# Equus caballus NDUFV3 – NADH dehydrogenase (ubiquinone) flavoprotein 3, 10kDa [ENSECAP00000002321]

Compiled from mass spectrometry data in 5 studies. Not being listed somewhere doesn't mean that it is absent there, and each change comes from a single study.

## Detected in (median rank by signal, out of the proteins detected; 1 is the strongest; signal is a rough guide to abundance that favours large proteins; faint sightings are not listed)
* left ventricle; rank 420 of 3600 (2 studies, 290 to 550)
* right atrium; rank 520 of 3900 (2 studies, 320 to 730)
* right ventricle; rank 640 of 4600 (1 study)
* left atrium; rank 690 of 3100 (3 studies, 340 to 1600)
* myofibroblasts; rank 1600 of 3200 (1 study)
* common digital extensor tendon; rank 1800 of 3800 (1 study)
* superficial digital flexor tendon; rank 2100 of 4600 (1 study)
* deep digital flexor tendon; rank 2100 of 3900 (1 study)